# Arabidopsis thaliana Tubulin beta-5 chain (TUBB5) [P29513]

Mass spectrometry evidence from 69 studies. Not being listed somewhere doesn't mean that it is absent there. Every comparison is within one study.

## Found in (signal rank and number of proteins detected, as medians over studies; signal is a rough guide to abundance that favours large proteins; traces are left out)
- leaf epidermis (Arabidopsis thaliana with Fusarium graminearum); no. 49 of 3600 (1 study)
- shoot; no. 240 of 4100 (6 studies, 82 to 610)
- seedling (Arabidopsis thaliana with Actinacidiphila cocklensis); no. 210 of 2400 (1 study)
- seedling (Arabidopsis thaliana with Actinacidiphila bryophytorum); no. 210 of 2400 (1 study)
- leaf epidermis; no. 310 of 3700 (1 study)
- root; no. 420 of 4800 (7 studies, 210 to 800)
- rosette; no. 400 of 2500 (5 studies, 130 to 460)
- seedling; no. 510 of 3800 (19 studies, middle half 400 to 750)
- leaf; no. 410 of 2000 (16 studies, middle half 270 to 550)
- whole plant; no. 800 of 4800 (4 studies, 650 to 960)
- seed; no. 1200 of 7800 (1 study)
- leaf trichomes; no. 610 of 940 (1 study)
- cultured cells; no. 1300 of 2800 (1 study)

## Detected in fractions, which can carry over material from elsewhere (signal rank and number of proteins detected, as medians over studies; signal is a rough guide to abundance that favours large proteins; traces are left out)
- leaf, Golgi apparatus; no. 17 of 730 (1 study)
- cotyledon, soluble fraction; no. 35 of 1800 (1 study)
- leaf, plasmodesmata; no. 28 of 150 (1 study)
- leaf, ammonium sulfate fraction; no. 110 of 1300 (1 study)
- hypocotyl, membranes; no. 190 of 910 (1 study)
- seed, polysomes; no. 800 of 5300 (1 study)
- cultured cells, clathrin-coated vesicles; no. 660 of 3400 (1 study)
- leaf, membranes; no. 590 of 2600 (1 study)
- hypocotyl, cytosol; no. 640 of 2900 (1 study)
- shoot, thylakoids; no. 640 of 2600 (1 study)
- leaf, cell wall; no. 660 of 2300 (1 study)
- seed, monosomes; no. 1400 of 6300 (1 study)
- root, plasma membrane; no. 1400 of 4800 (1 study)

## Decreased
- amiNAA10 knockdown vs wild type [leaves of Arabidopsis thaliana]: 1.5× (n=3)
- Cvi-0 vs Col-0, imbibed seeds, monosomal fraction [seeds of Arabidopsis thaliana accession Cvi-0 vs seeds of Arabidopsis thaliana accession Col-0]: 19× (n=3)
- Cvi-0 vs Col-0, imbibed seeds, polysomal fraction [seeds of Arabidopsis thaliana accession Cvi-0 vs seeds of Arabidopsis thaliana accession Col-0]: 15× (n=3)
- 24 h white light vs 0 h (etiolated) [whole seedlings of Arabidopsis thaliana Col-0 grown 3 days in the dark]: 1.5× (n=3)
- 150 mM NaCl for 2 days vs untreated, in Col-0 [seedlings of Arabidopsis thaliana Col-0]: 2.9× (n=3)

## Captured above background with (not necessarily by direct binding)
- MKK1-TurboID pull-down vs TurboID alone [streptavidin-enriched biotinylated proteins from aerial parts of estradiol-induced transgenic Arabidopsis thaliana plants]: 14× (n=3)
- YFP-RH3 pull-down vs untransformed control, Pst DC3000 (HopZ1a) inoculated [anti-GFP pull-downs from leaves of adult Arabidopsis thaliana plants inoculated with Pseudomonas syringae pv. tomato DC3000 (HopZ1a)]: 3.5× (n=3)
- AP-3β-GFP pull-down vs GFP alone [anti-GFP pull-downs from 7-day-old Arabidopsis thaliana seedlings expressing AP-3β-GFP vs anti-GFP pull-downs from 7-day-old Arabidopsis thaliana seedlings expressing GFP]: 3.3× (n=2)
- SWP73B-YFP pull-down vs YFP-only control [anti-GFP pull-downs from three-week-old Arabidopsis thaliana plants]: 4.1× (n=6)
- SWP73A-YFP pull-down vs YFP-only control [anti-GFP pull-downs from three-week-old Arabidopsis thaliana plants]: 2× (n=6)
- AtMC3-GFP pull-down vs wild-type (no GFP) pull-down, both well-watered [anti-GFP pull-downs from 3-week-old Arabidopsis thaliana plants]: 2.8× (n=4)
- AtMC3-GFP pull-down vs wild-type (no GFP) pull-down, both after water withdrawal for 5 days [anti-GFP pull-downs from 3-week-old Arabidopsis thaliana plants]: 3.1× (n=4)